# Helb, DNA helicase B in Rattus norvegicus

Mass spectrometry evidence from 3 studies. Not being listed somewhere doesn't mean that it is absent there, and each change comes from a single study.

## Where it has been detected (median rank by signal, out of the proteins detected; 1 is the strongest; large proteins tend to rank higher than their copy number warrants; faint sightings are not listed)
- INS-1 cells [rank 1200 of 5000 (1 study)]
- thymus [rank 1900 of 3800 (1 study)]
- INS-1E cells [rank 6000 of 10000 (1 study)]

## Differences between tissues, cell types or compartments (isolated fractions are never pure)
- cytoplasm vs total lysate, in Rattus norvegicus INS-1E cells: 1.9-fold higher (n=3)